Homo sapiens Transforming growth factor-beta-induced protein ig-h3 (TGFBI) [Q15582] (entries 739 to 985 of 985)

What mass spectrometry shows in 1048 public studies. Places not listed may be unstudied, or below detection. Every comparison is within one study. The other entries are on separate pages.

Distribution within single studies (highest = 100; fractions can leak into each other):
gastric tumor stroma 100, gastric tumor tissue immune cells 17, gastric tumor tissue 4
fractions of DiFi cells: non-vesicular fraction 100, heavy extracellular vesicles 41, extracellular vesicles 5
MCF10A cells 100, BT-549 cells 10, MDA-MB-231 cells 1
fractions of aorta: heparin cation exchange peak 100, whole extract 54, anion exchange late peak 33
fractions of MDA-MB-231 cells: small extracellular vesicles 100, large extracellular vesicles 37, motile vesicles 11, blebbisomes 7

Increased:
human 1BR3-hTERT immortalized fibroblasts; 6 Gy irradiation (48 h) vs untreated, in PBRM1 knockout cells: 2.1-fold (n=2)
human A549 lung carcinoma cells; cisplatin vs dimethylformamide vehicle: 1.9-fold (n=5)
primary human alveolar type 2 epithelial cells cultured in decellularized human lung slices (newly synthesized proteins); TGF-β1 (2 ng/ml, days 7-13) vs untreated, both at day 13: 15-fold (n=4)
human acute myeloid leukaemia cells; TGS1 knockdown vs control shRNA: 4-fold (n=3)
angular gyrus of human brain, sarkosyl-insoluble fraction; Alzheimer's disease vs age-matched controls: 1.6-fold (n=44)
differentiated polarized monolayers of human ARPE-19 cells; LPS (24 h) vs untreated: 1.4-fold (n=3)
ascending colon biopsies from pediatric patients; Crohn's disease affected area vs control: 2.1-fold (n=32)
ascending colon biopsies from pediatric patients; ulcerative colitis affected area vs control: 2.6-fold (n=30)
ascending colon biopsies from pediatric patients; Crohn's disease affected area vs non-affected area: 1.9-fold (n=32)
human ASC/TERT1 adipose-derived mesenchymal stem cells carrying an empty vector; osteogenic induction for 14 days vs growth medium (day 0), mock control cells: 18-fold (n=3)
human ASC/TERT1 adipose-derived mesenchymal stem cells carrying a control shRNA vector; osteogenic induction for 14 days vs growth medium (day 0), control shRNA cells: 5.1-fold (n=3)
Top14 abundant-protein-depleted blood plasma from adult humans; COVID-19 pneumonia vs healthy donors: 3.1-fold (n=10)
circulating extracellular vesicles from blood plasma of preterm neonates vs circulating extracellular vesicles from blood plasma of term neonates; preterm vs term birth, on day 1 of life: 1.8-fold (n=5)
human bone marrow-derived mesenchymal stromal cells expanded in culture; adipogenic differentiation (14 days) vs undifferentiated: 4.2-fold (n=5)
extracellular vesicles from conditioned medium of human bone marrow mesenchymal stromal cells vs extracellular vesicles prepared from unconditioned platelet lysate-supplemented culture medium; active MSC-EV preparations vs platelet lysate EV control: 7.3-fold (n=3)
human C3A hepatocellular carcinoma cells; 3D culture vs 2D culture: 2.8-fold (n=3)
human Calu-3 lung adenocarcinoma cells; ancestral SARS-CoV-2 (7 days) vs UV-inactivated ancestral virus: 1.3-fold (n=3)
human Calu-3 lung adenocarcinoma cells; ancestral SARS-CoV-2 (7 days) vs not infected: 1.4-fold (n=3)
human Calu-3 lung adenocarcinoma cells; alpha variant SARS-CoV-2 (7 days) vs not infected: 1.6-fold (n=3)
engineered cardiac microtissues from human embryonic stem cell-derived cardiomyocytes and fibroblasts; hESC-macrophage engraftment vs no macrophages, day 3: 1.6-fold (n=7)
engineered cardiac microtissues from human embryonic stem cell-derived cardiomyocytes and fibroblasts; hESC-macrophage engraftment vs no macrophages, day 14: 1.5-fold (n=9)
chondrocytes freshly isolated from knee cartilage of people with osteoarthritis; high-grade (degraded) vs low-grade (intact) cartilage from the same patients: 1.5-fold (n=68)
human CHLA-10 Ewing sarcoma cells with doxycycline-inducible EWSR1-FLI1 shRNA; doxycycline-induced EWSR1-FLI1 knockdown vs untreated: 1.5-fold (n=3)
goblet cells of human colon organoids grown in vitro vs stem cells of human colon organoids grown in vitro; goblet cells vs stem cells: 1.6-fold (n=3)
newly synthesized secreted proteins in culture medium of patient-derived colon organoids; microsatellite stable colorectal cancer vs healthy colon: 44-fold (n=3)
cultured human cells (FamC set); Torin plus CK2 inhibitor vs Torin alone: 1.8-fold (n=4)
cultured human cells (FamB set); Torin plus CK2 inhibitor vs Torin alone: 1.6-fold (n=4)
embryoid bodies differentiated from human HS980 embryonic stem cells vs human HS980 embryonic stem cells; embryoid body differentiation vs undifferentiated stem cells: 2.8-fold (n=3)
human foreskin fibroblasts (HFF); 10 uM niclosamide vs DMSO: 3.9-fold (n=3, technical repeats)
patient-derived GNS166 glioma stem cells cultured as adherent neural stem cell cultures; 5 µM FRB44 vs untreated: 1.6-fold (n=4)
human GSC456 glioblastoma stem cells; YRDC knockdown vs control knockdown, both in high threonine medium: 1.8-fold (n=4)
human HCCLM3 hepatocellular carcinoma cells; TGFB1 (10 ng/mL, 48 h) vs untreated: 15-fold (n=3)
left ventricular myocardium of adult women; non-peripartum cardiomyopathy vs healthy donors: 1.4-fold (n=4)
differentiated human HepaRG hepatocyte-like cells; high-dose deoxynivalenol vs DMSO vehicle: 3.3-fold (n=4)
human HepG2 cells; simvastatin (25 µM, 48 h) vs vehicle control: 2.5-fold (n=3, technical repeats)
human Hs578T breast cancer cells; CD44 siRNA knockdown vs control: 1.3-fold (n=3)
human Huh7 hepatoma cells; MERS-CoV infection (24 h) vs mock: 1.3-fold (n=3)
human Huh7 hepatoma cells; 10 mM FAC vs untreated: 3.3-fold (n=4)
human Huh7 hepatoma cells; 10 mM FAC with copper vs untreated: 3.2-fold (n=4)
NP-40-insoluble fraction of human IMR90 lung fibroblasts; replicative senescent vs proliferative: 2.2-fold (n=4)
NP-40-insoluble fraction of human IMR90 lung fibroblasts; replicative senescent vs proliferative, both ATP-supplemented: 2.4-fold (n=4)
total lysate of human IMR90 lung fibroblasts; replicative senescent vs proliferative: 1.8-fold (n=4)
human hiPSC-derived Ngn2-induced neurons vs human hiPSCs; Ngn2-induced neurons (18 days) vs hiPSCs: 2.9-fold (n=2)
infrarenal abdominal aorta tissue from human adults; aneurysm tissue without thrombus vs control aorta: 3.6-fold (n=5)
decellularized extracellular matrix deposited by iPSC-derived cardiac fibroblasts; pro-fibrotic conditions (no bFGF, higher seeding density) vs control (bFGF): 3.1-fold (n=3)
human iPSC-derived cardiomyocytes; day 60 vs day 5 of maturation, wild type: quantified only in WT day 60 flat (n=3)
human iPSC-derived cardiomyocytes; day 60 vs day 5 of maturation, cTnC D65A mutant: quantified only in D65A day 60 flat (n=3)
human iPSC-derived endothelial cells vs human induced pluripotent stem cells; iPSC-derived endothelial cells (day 21) vs undifferentiated iPSCs: 44-fold (n=3)
human induced pluripotent stem cells differentiated into keratinocytes in culture; day 17 of differentiation vs day 0: 3.1-fold (n=5)
human induced pluripotent stem cells differentiated into keratinocytes in culture; passage 0 vs day 17 of differentiation: 2.1-fold (n=5)
human JMSU1 bladder cancer cells; erdafitinib-resistant vs parental: 1.8-fold (n=3)
human K029A melanoma cells; pitavastatin (24 h) vs DMSO, in BRAF-inhibitor resistant cells: 3.2-fold (n=3)
human K562 chronic myeloid leukemia cells and their imatinib-resistant derivative ImR; imatinib-resistant ImR vs parental K562, both drug-free: 1.6-fold (n=4)
formalin-fixed paraffin-embedded kidney transplant biopsies from patients; polyomavirus BK nephropathy vs stable graft function control: 3.5-fold (n=5, technical repeats)
iPSC-derived kidney organoids at day 25 of differentiation; hypoxia (1% O2, 48 h) then 5-day normoxic recovery vs normoxia at day 25: 1.6-fold (n=4)
kidney organoids differentiated from human induced pluripotent stem cells; day 34 vs day 22 of differentiation: 5.2-fold (n=3)
culture medium of human kidney PDGFRβ+ mesenchymal cells; TGF-β1 (24 h) vs untreated: 3.5-fold (n=3)
culture medium of human kidney PDGFRβ+ mesenchymal cells; TGF-β1 (48 h) vs untreated: 4.5-fold (n=3)
culture medium of human kidney PDGFRβ+ mesenchymal cells; TGF-β1 (72 h) vs untreated: 4-fold (n=3)
culture medium of human kidney PDGFRβ+ mesenchymal cells; TGF-β1 (96 h) vs untreated: 3.7-fold (n=3)
primary human kidney proximal tubular epithelial cells (hTECs) expanded in culture; TGF-β for 48 h (samples labelled tgfb_1ug) vs untreated: 1.8-fold (n=3)
primary human kidney proximal tubular epithelial cells (hTECs) expanded in culture; TGF-β for 48 h (samples labelled tgfb_2ug) vs untreated: 1.8-fold (n=3)
formalin-fixed paraffin-embedded liver tissue from patients with hepatocellular carcinoma; lymphocyte-rich hepatocellular carcinoma vs adjacent normal tissue: 1.6-fold (n=13)
RIPA-soluble protein fraction of human liver tissue; severe alcohol-related hepatitis vs healthy liver: 5-fold (n=11)
RIPA-soluble protein fraction of human liver tissue; alcohol-related cirrhosis vs healthy liver: 2.8-fold (n=11)
RIPA-insoluble protein fraction of human liver tissue; severe alcohol-related hepatitis vs healthy liver: 4.8-fold (n=11)
airway cells laser-microdissected from human lung tissue sections; fibrotic uninvolved airways vs non-fibrotic control airways: 7.3-fold (n=6)
airway cells laser-microdissected from human lung tissue sections; fibrotic honeycomb airways vs non-fibrotic control airways: 3.4-fold (n=6)
human LX2 hepatic stellate cells; TGFb vs serum-free medium alone: 10-fold (n=3)
human LX-2 hepatic stellate cell line lysates; TGF-β1 vs untreated: 13-fold (n=6)
conditioned medium of human LX-2 hepatic stellate cell line; TGF-β1 vs untreated: 4.1-fold (n=4)
human MCF10A cells; TGF-β1 (10 days) vs untreated: 13-fold (n=2)
human MDA-MB-231 breast cancer cells; PLXNB2 siRNA knockdown vs control siRNA, both as clusters: 1.8-fold (n=3)
primary human monocyte-derived macrophages differentiated in vitro from blood CD14+ monocytes; M2a (M-CSF, then IL-4 and IL-13) vs M1 (GM-CSF, then LPS and IFN-γ): quantified only in M2a (n=4)
primary human myotubes differentiated in culture from skeletal muscle myoblasts in serum-free medium; IGF1 supplementation vs none, day 5 of differentiation: 1.7-fold (n=4)
primary human myotubes differentiated in culture from skeletal muscle myoblasts in serum-free medium; IGF1 supplementation vs none, day 9 of differentiation: 2.4-fold (n=4)
conditioned medium of immortalized Duchenne muscular dystrophy human myotubes; TGFb1 (20 ng/ml, 5 h) vs untreated, both with control siRNA: 7.5-fold (n=3)
conditioned medium of immortalized Duchenne muscular dystrophy human myotubes; TGFb1 (20 ng/ml, 5 h) vs untreated, both with SETDB1 knockdown: 8.1-fold (n=3)
human NCI-H1975 lung carcinoma cells; TGF-beta (24 h) vs unstimulated: 7.8-fold (n=3)
human OE33 oesophageal adenocarcinoma cells; radioresistant OE33R vs parental radiosensitive OE33P: quantified only in radioresistant (n=4)
human PANC-1 pancreatic cancer cells; PRLX-93936 (500 nM, 10 h) vs DMSO: 1.7-fold (n=3)
formalin-fixed paraffin-embedded pancreas tissue from people; pancreatoblastoma vs normal: 1.8-fold (n=9)
formalin-fixed paraffin-embedded pancreas tissue from people; pancreatic ductal adenocarcinoma vs normal: 8.9-fold (n=9)
laser-microdissected cells from formalin-fixed prostate tissue of a patient with signet ring cell carcinoma; signet ring carcinoma cells vs non-cancerous epithelial cells: 2.4-fold (n=3)
human PSN1 pancreatic cancer cells; JNJ-64619178 plus indisulam (96 h) vs DMSO: 1.6-fold (n=8)
human RD embryonal rhabdomyosarcoma cells; STAU1 knockdown vs control: 3.2-fold (n=3)
human induced pluripotent stem cell-derived retinal pigment epithelium monolayers; 48 h after enzymatic dissociation vs undissociated monolayer: 4.1-fold (n=3)
human RPE1 cells arrested in G1 with palbociclib; palbociclib alone (enlarged) vs palbociclib plus Torin1 for 6 days: 1.3-fold (n=3)
human SEM B-cell acute lymphoblastic leukemia cells carrying an auxin-inducible degron on CTCF; CTCF degradation by IAA (48 h) vs untreated: 1.5-fold (n=3)
human SK-MEL-2 melanoma cells; CDS2 knockout vs control sgRNA: 9.7-fold (n=4)
human SKOV3-IP1 ovarian cancer cells; 500 nM decitabine vs untreated: 36-fold (n=3)
human SW480 colorectal cancer cells; miR-497-5p mimic vs negative control mimic: 1.5-fold (n=3)
laser-microdissected grey matter of temporal cortex from human post-mortem brain; semantic dementia vs non-demented controls: 1.6-fold (n=22)
post-mortem middle temporal lobe grey matter from human donors; early-onset Alzheimer's disease vs age-matched cognitively unimpaired younger controls: 1.6-fold (n=11)
post-mortem middle temporal lobe grey matter from human donors; late-onset Alzheimer's disease vs age-matched cognitively unimpaired older controls: 1.6-fold (n=31)
formalin-fixed paraffin-embedded testis biopsies from men with azoospermia; Sertoli cell only syndrome vs obstructive azoospermia with normal spermatogenesis: 2.2-fold (n=9)
human THP-1 monocytic cells; 40 nM bis-HTE-dd-cGAMP for 18 h vs untreated: 1.6-fold (n=4)
PMA-differentiated human THP-1 macrophages; MVA infection (4 h) vs mock-infected (4 h): 1.6-fold (n=2)
PMA-differentiated human THP-1 macrophages; MVA infection (12 h) vs mock-infected (12 h): 2.1-fold (n=2)
PMA-differentiated human THP-1 macrophages; MVA infection with cytosine arabinoside (12 h) vs mock-infected (12 h): 2.1-fold (n=2)
serum-free conditioned medium from PMA-differentiated human THP-1 macrophages; M2 polarisation (IL-4 and IL-13) vs unpolarised M0: 2-fold (n=3)
PMA-differentiated human THP-1 macrophages vs human THP-1 cells; PMA-differentiated M0 macrophages vs undifferentiated THP-1 monocytes: 3.4-fold (n=3)
human UM-Chor1 chordoma cells expressing Cas9; TBXT-inhibiting DARPin D4 vs control DARPin E3_5, both with non-targeting sgRNA: 2.3-fold (n=3)
human UM-Chor1 chordoma cells expressing Cas9; TBXT-inhibiting DARPin D4 vs control DARPin E3_5, both with IGFBP3 knockout: 1.7-fold (n=3)
urine of adult people; CKD stage 5 vs healthy controls: 5.4-fold (n=6)
voided urine of symptomatic post-menopausal women; endometrial cancer vs symptomatic controls without cancer: 2.3-fold (n=49)
tissue-engineered human veins; reconditioning with whole blood vs decellularized: 2.2-fold (n=15)
human WI-38 fibroblast cells; aging vs control: 5.2-fold

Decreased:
human A1847 ovarian cancer cells; dBET6-resistant vs parental: 4.7-fold (n=4)
human A1847 ovarian cancer cells; thalidomide-degrader-resistant vs parental: 3.6-fold (n=4)
human A549 cells expressing ACE2 and TMPRSS2; SARS-CoV-2 lineage B infection (24 h) vs uninfected control: 3-fold (n=4)
human A549 cells; influenza A virus infection (18 h) vs mock: 2.1-fold (n=3)
human A549 lung carcinoma cells; PRDX6 knockdown vs control siRNA: quantified only in Control (n=3)
human A549-ACE2 cells; tubercidin vs DMSO, SARS-CoV-2 infected: 2.1-fold (n=4)
human A549-ACE2 cells; SARS-CoV-2 infection (24 h) vs uninfected: 2-fold (n=2)
conditioned medium of human adipocytes differentiated in culture from adipose-derived stem cells; HSL siRNA knockdown vs control GFP siRNA: 1.8-fold (n=8)
adrenal gland tissue from children; adrenocortical tumour vs normal adrenal tissue: 4.1-fold (n=32)
albumin-depleted amniotic fluid from pregnant women; about 26 weeks vs about 20 weeks of gestation: 2.6-fold (n=7)
albumin-depleted amniotic fluid from pregnant women; about 31-33 weeks vs about 20 weeks of gestation: 3.2-fold (n=7)
extracellular vesicles isolated from human amniotic fluid; term vs second trimester gestation: 5.4-fold (n=6)
human ARPE-19 retinal pigment epithelial cells; Y-39983 ROCK inhibitor (1 µM, 48 h) vs vehicle control: 2.2-fold (n=3)
large extracellular vesicles isolated from blood plasma of healthy adults; 7 days storage vs immediate processing, citrate tube: 13-fold (n=3)
serum from mothers in a mother-infant cohort; 3 months postpartum vs third trimester of pregnancy: 1.9-fold (n=22)
serum from infants in a mother-infant cohort; 12 months of age vs 3 months of age: 1.5-fold (n=22)
laser-capture microdissected lobular epithelium and peri-lobular stroma from breast tissue of premenopausal women; ulipristal acetate (12 weeks) vs before treatment: 2.1-fold (n=4)
primary normal human bronchial epithelial cells (NHBE) grown in culture; DZNep vs vehicle, mock-infected: 1.6-fold (n=6)
primary normal human bronchial epithelial cells (NHBE) grown in culture; SARS-CoV-2 infection vs mock, both vehicle-treated: 1.6-fold (n=6)
human BT-549 breast cancer cells vs human MCF-10A breast epithelial cells; BT-549 triple-negative breast cancer cells vs non-tumorigenic MCF-10A cells: 10-fold (n=9)
culture medium conditioned by human iPSC-derived cerebral organoids; ECE2 knockout vs control: 3.4-fold (n=6)
cerebrospinal fluid from human donors; 1% blood spike-in vs no blood: 1.8-fold (n=4)
primary human coronary artery endothelial cells cultured for 7 days; 1% O2 vs 20% O2 for 7 days: 1.6-fold (n=5)
cultured human cells (FamC set); Torin plus ATR inhibitor vs Torin alone: 1.6-fold (n=4)
cultured human cells (FamB set); Torin plus ATR inhibitor vs Torin alone: 1.5-fold (n=4)
secreted proteins in conditioned medium of cultured human cells; STM METTL3 inhibitor vs DMSO: 1.5-fold (n=4)
conditioned medium of human H1299 leader subpopulation cells vs conditioned medium of human H1299 follower subpopulation cells; leader vs follower subpopulation: 850-fold (n=4)
normal human dermal fibroblasts cultured in vitro; conversion into adipocyte-like cells vs non-converted fibroblasts: 2.1-fold (n=6)
adipocytes differentiated in culture from stromal vascular fraction cells of human subcutaneous adipose tissue; rosiglitazone vs solvent control: 2.2-fold (n=7)
esophageal epithelial biopsies from adults; eosinophilic esophagitis vs healthy control: 1.9-fold (n=10)
cytoplasmic fraction of primary human foreskin fibroblasts; HSV-1 RF (3 h) vs mock: 2.5-fold (n=3)
nuclear fraction of primary human foreskin fibroblasts; HSV-1 RF (3 h) vs mock: 1.6-fold (n=3)
human HaCaT keratinocytes; high-irradiance red light vs dark control: quantified only in control (n=4)
human HCC827 lung adenocarcinoma cells; gefitinib-resistant HCC827/GR vs parental HCC827: 3.1-fold (n=3)
extracellular vesicles from human HEK-293T cells; TSPAN2 overexpression vs CD63 overexpression: 2.7-fold (n=3)
culture medium of differentiated human HepaRG cells; 10 µM tebufenpyrad vs DMSO solvent control, 24 h: 6.3-fold (n=3)
3D spheroids of primary human hepatocytes; serum-free substitute vs fetal bovine serum at seeding, 1 week culture: 3.1-fold (n=4)
3D spheroids of primary human hepatocytes; serum-free substitute vs fetal bovine serum at seeding, 2 weeks culture: 2.1-fold (n=4)
human embryonic stem cell-derived skeletal muscle myotubes (GENEA016 line) differentiated in culture; testosterone, follistatin and myokine cocktail combined vs untreated: 1.6-fold (n=3)
human embryonic stem cell-derived skeletal muscle myotubes (GENEA016 line) differentiated in culture; follistatin vs untreated: 3.1-fold (n=3)
human HMC3 microglial cells; narciclasine (24 h) vs DMSO: 2.8-fold (n=3)
secretome (conditioned medium) of human Huh-7 cells; 5 uM alpha-amanitin (24 h) vs DMSO control: 1.8-fold (n=2)
proliferative early-passage human IMR90 lung fibroblasts; DMAG-17 (3 days) vs untreated: 1.7-fold (n=3)
human IMR90 lung fibroblasts; replicative senescence vs proliferative cells: 1.5-fold (n=4)
human IMR90 lung fibroblasts; 8 uM Bortezomib (4 h) vs untreated, senescent cells: 1.7-fold (n=4)
human induced pluripotent stem cells 201B7 vs human dermal fibroblasts HDF1388 in culture; iPSC 201B7 vs parental dermal fibroblasts: 120-fold (n=3)
human KOLF2.1J iPSCs differentiated into neurons in culture; day 3 of neuronal differentiation vs undifferentiated iPSCs: 1.7-fold (n=5)
human KOLF2.1J iPSCs differentiated into neurons in culture; day 7 of neuronal differentiation vs undifferentiated iPSCs: 9.7-fold (n=5)
human K029A melanoma cells; pitavastatin plus GGPP vs pitavastatin alone, in BRAF-inhibitor resistant cells: 4.2-fold (n=3)
immortalized human KM155C25 skeletal muscle satellite cells; differentiation day 2 (48 h) vs proliferating myoblasts (day -1): 1.8-fold (n=3)
immortalized human KM155C25 skeletal muscle satellite cells; differentiation day 3 (72 h) vs proliferating myoblasts (day -1): 1.7-fold (n=3)
immortalized human KM155C25 skeletal muscle satellite cells; differentiation day 4 (96 h) vs proliferating myoblasts (day -1): 1.6-fold (n=3)
fresh-frozen tumour tissue from patients with liver or bile duct cancers; hepatocellular carcinoma vs intrahepatic cholangiocarcinoma on normal liver: 6.2-fold (n=6)
human LX2 hepatic stellate cells; A-83-01 vs no inhibitor, both with TGFb: 2.5-fold (n=3)
human LX2 hepatic stellate cells; 25% cell-free amniotic fluid vs none, both with TGFb: 2.1-fold (n=3)
laser-microdissected cells from FFPE lymph node tissue of a patient with composite lymphoma; classical Hodgkin lymphoma cells vs small lymphocytic lymphoma cells: 2.4-fold (n=4, technical repeats)
monocyte-derived myeloid cells from healthy human blood donors vs monocytes from healthy human blood donors; M1 macrophages vs monocytes: 2.8-fold (n=3)
soluble nuclear fraction of human MB135 myoblasts with inducible PABPN1 Ala16; doxycycline-induced expanded PABPN1 (Ala16) vs vehicle: 1.6-fold (n=3)
serum-free culture medium of human MDA-MB-231 breast cancer cells; palbociclib (7 days) vs DMSO: 1.7-fold (n=3)
human MDA-MB-231 breast cancer cells vs human MCF-10A breast epithelial cells; MDA-MB-231 triple-negative breast cancer cells vs non-tumorigenic MCF-10A cells: 140-fold (n=9)
in vitro polarized macrophages derived from blood monocytes of healthy donors; M1 polarization (LPS + IFN-gamma) vs M2 polarization (IL-4 + IL-13): 26-fold (n=3)
monocyte-derived myeloid cells from healthy human blood donors; CAF-induced MDSC vs immature dendritic cells: 5.7-fold (n=3)
primary human myotubes differentiated in culture from skeletal muscle myoblasts in serum-free medium; day 10 vs day 1 of differentiation, without IGF1: 4.7-fold (n=4)
primary human myotubes differentiated in culture from skeletal muscle myoblasts in serum-free medium; day 10 vs day 1 of differentiation, with IGF1: 2.7-fold (n=4)
human NCI-H1944 lung adenocarcinoma cells; IFN-γ (24 h) vs no IFN-γ, both with negative control siRNA: 1.4-fold (n=3)
human NCI-H1944 lung adenocarcinoma cells; IFN-γ (24 h) vs no IFN-γ, both with PTP4A1 siRNA: 1.4-fold (n=3)
human PANC-1 pancreatic carcinoma cells; vvDD-IL2 vaccinia virus infection vs mock: 1.3-fold (n=4)
human PaTu-8902 pancreatic cancer cells; 5 uM brequinar (7 days) vs DMSO: 1.5-fold (n=3)
primary human hepatocytes in culture; diclofenac (6 h) vs untreated: 2.8-fold (n=3)
primary human hepatocytes in culture; interleukin-6 plus diclofenac vs interleukin-6 alone (6 h): 3.1-fold (n=3)
human ReNcell neural stem cells differentiated into neurons; day 3 vs day 0 of neuronal induction, 3D culture: 1.6-fold (n=2)
human ReNcell neural stem cells differentiated into neurons; day 8 vs day 0 of neuronal induction, 3D culture: 2-fold (n=2)
human ReNcell neural stem cells differentiated into neurons; day 18 vs day 0 of neuronal induction, 3D culture: 1.8-fold (n=2)
human RPE1 cells arrested in G1 with palbociclib; enlarged cells vs contact-inhibited cells, both in palbociclib for 6 days: 1.4-fold (n=3)
in vitro differentiated human SGBS adipocytes; 10 µM TBBPS vs DMSO (4 days): 1.6-fold (n=4)
skin biopsies of human volunteers and psoriasis patients; psoriatic lesional skin vs healthy skin: 2.7-fold (n=5)
skin biopsies of human volunteers and psoriasis patients; lesional vs normally looking skin of psoriasis patients: 1.9-fold (n=5)
full-thickness skin biopsies from leg wounds of healthy older adults; 2 days after wounding vs 1 day after wounding: 1.4-fold (n=14)
human SNU-C5 colorectal cancer cells; EPEC-1 infection (2 h) vs uninfected: 1.6-fold (n=2)
human SNU-C5 colorectal cancer cells; EPEC-2 infection (2 h) vs uninfected: 1.3-fold (n=2)
sonicate fluid from arthroplasty components removed at revision surgery from people; periprosthetic joint infection vs non-infectious arthroplasty failure: 3.2-fold (n=24)
human SW1222 colorectal cancer cells; acidic pH 6.4 vs pH 7.4, both in hypoxia: 1.6-fold (n=3)
human U251 glioblastoma cells; 10 µM L41 (72 h) vs untreated: 1.8-fold (n=3)
human WI-38 fibroblasts made senescent by etoposide treatment; RAD23B siRNA vs non-targeting control siRNA, in etoposide-induced senescent cells: 1.4-fold (n=4)

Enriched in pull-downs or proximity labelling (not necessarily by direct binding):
newly synthesized proteins enriched by click chemistry from culture medium of human A375 melanoma cells; AHA-labeled newly synthesized protein enrichment vs methionine-only negative control, both untreated: 64-fold (n=4)
anti-HA pull-downs from human A549 cells expressing HA-tagged viral proteins; HA-SARS-CoV-2 ORF8 pull-down vs control pull-down: 11-fold (n=4)
streptavidin pull-downs of biotinylated proteins from human ARPE-19 cells stably expressing BirA* fusions; TMEM98-BirA* pull-down vs BirA* alone: 5.3-fold (n=3)
streptavidin-bead pull-downs from pooled human blood plasma; OxPAPC liposome pull-down vs PAPC liposome pull-down, CHAPS eluate: 2.3-fold (n=3)
pull-downs of SFB-tagged proteins from human HEK293T cells; SFB-FAM134B pull-down vs SFB-empty pull-down, both with non-targeting siRNA: 2.1-fold (n=3)
streptavidin pull-downs of biotinylated proteins from human MRC-5/hTERT lung fibroblasts expressing TurboID fusions; IFNAR1-TurboID vs Lyn11-GFP-TurboID, both with IFN-α2 for 60 min: 3-fold (n=3)
RNA pull-downs from differentiated primary human skeletal muscle myotubes; TMEM9B-AS1 RNA pull-down vs negative control RNA pull-down: quantified only in TMEM9B-AS1 RNA (n=3)
streptavidin pull-downs of glycan-crosslinked ligand-receptor complexes from human pancreatic stellate cells (PSC line); PLAU pull-down vs BSA control: 2.8-fold (n=3)
anti-FLAG pull-downs from human RCC4 cells; Flag-VHL pull-down vs control pull-down: 2.2-fold (n=3)
streptavidin pull-downs from human U87MG glioma cells; surface-biotinylated capture vs control capture, normoxia: 4-fold (n=3)
streptavidin pull-downs from human U87MG glioma cells; endocytosed biotinylated capture vs control capture, normoxia: 35-fold (n=3)
streptavidin pull-downs from human U87MG glioma cells; endocytosed biotinylated capture vs control capture, hypoxia: 23-fold (n=3)

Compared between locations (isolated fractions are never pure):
Homo sapiens Achilles tendon; interfascicular matrix vs fascicles, old Achilles tendon: 7.4-fold higher (n=4)
Homo sapiens extracellular vesicles; adipocyte-fraction EVs vs stromal vascular fraction EVs: 8.1-fold higher (n=11)
Homo sapiens; primary adipocytes vs stromal vascular fraction: 5.2-fold lower (n=7)
guanidine-HCl extracts of thoracic aortic aneurysm tissue from patients; heparin cation exchange peak vs protein extract: 1.9-fold higher (n=4)
Homo sapiens ascites; EV-rich SEC fraction vs bulk protein SEC fraction: 4.1-fold higher (n=12)
Homo sapiens blood plasma; extracellular vesicles vs neat plasma: 3-fold lower (n=2, technical repeats)
Homo sapiens; cancer-associated fibroblasts vs cancer cell lines: 7.3-fold higher (n=3)
Homo sapiens cardiac progenitor cells extracellular vesicles; P1 subpopulation vs unfractionated bulk sEVs: 2.8-fold lower (n=4)
small extracellular vesicles from human cardiac progenitor cell cultures, SEC-separated; P1 vs P2 subpopulation: 2.1-fold lower (n=4)
Homo sapiens cerebrospinal fluid; extracellular vesicles vs input CSF: 2.3-fold higher (n=2, technical repeats)
Homo sapiens extracellular vesicles; cerebrospinal fluid vs blood plasma, medulloblastoma patients: 2.6-fold lower (n=3)
Homo sapiens; cultured fibroblasts vs cultured keratinocytes: 27-fold higher (n=5)
conditioned medium of human DiFi colorectal cancer cells; supermeres vs extracellular vesicle pellet, 2D culture: 2.6-fold higher (n=3)
conditioned medium of human DiFi colorectal cancer cells; exomeres vs extracellular vesicle pellet, 3D culture: 2.4-fold higher (n=3)
conditioned medium of human DiFi colorectal cancer cells grown in a 3D hollow-fiber bioreactor; heavy EVs vs small EVs: 16-fold higher (n=4)
conditioned medium of human DiFi colorectal cancer cells grown in a 3D hollow-fiber bioreactor; non-vesicular fraction vs small EVs: 16-fold higher (n=4)
laser-microdissected epithelial cells from human fallopian tube lesions and high-grade serous carcinoma; FOXJ1-positive vs FOXJ1-negative epithelium: 1.6-fold lower (n=25)
Homo sapiens; fibroblastic focus vs adjacent alveoli: 5.1-fold higher (n=6)
laser-capture microdissected formalin-fixed lung tissue from humans; fibroblastic foci vs IPF alveoli: 6-fold higher (n=12)
Homo sapiens; fibroblasts vs iPSCs: 18-fold higher (n=3)
Homo sapiens; foreskin fibroblasts vs H9 embryonic stem cells: 8.6-fold higher (n=3)
Homo sapiens; foreskin fibroblasts vs HS980 embryonic stem cells: 7.8-fold higher (n=3)
Homo sapiens foreskin fibroblasts; nuclear vs cytoplasmic fraction, mock-infected: 4.3-fold higher (n=3)
Homo sapiens; tumor cell regions vs cancer-associated fibroblast regions: 24-fold lower (n=3)
laser-microdissected formalin-fixed paraffin-embedded lung sections from people with idiopathic pulmonary fibrosis; blood vessels vs alveoli: 4.1-fold higher (n=3)
extracellular vesicles from human MDA-MB-231 breast cancer cells; MoVes vs small EVs: 8.7-fold lower (n=3)
Homo sapiens; islets vs exocrine tissue, non-pregnant: 1.7-fold lower (n=6)
Homo sapiens; stroma vs tumor epithelium: 18-fold higher (n=15)
Homo sapiens; SCC-25 cells vs HSC-6 cells: 5.3-fold higher (n=3)
Homo sapiens; skull vs pelvis: 1.8-fold higher (n=15)
Homo sapiens; tumor cell compartment vs stroma compartment, primary tumor: 43-fold lower (n=12)
Homo sapiens; subacromial bursa vs supraspinatus tendon: 2.4-fold lower (n=7)
human SW480 colorectal cancer cells; small extracellular vesicles vs cell lysate: 2.9-fold higher (n=3)
human SW480 colorectal cancer cells; small membrane-bound remnants vs cell lysate: 27-fold higher (n=3)
human SW620 colorectal cancer cells; small membrane-bound remnants vs cell lysate: 4.1-fold higher (n=3)
Homo sapiens; synovial fluid vs blood plasma: 2.7-fold higher (n=9)
Homo sapiens trophectoderm stem cells; extracellular vesicles vs whole cell lysate: 1.8-fold higher (n=6)
Homo sapiens; whole adipose tissue vs stromal vascular fraction: 2.2-fold higher (n=7)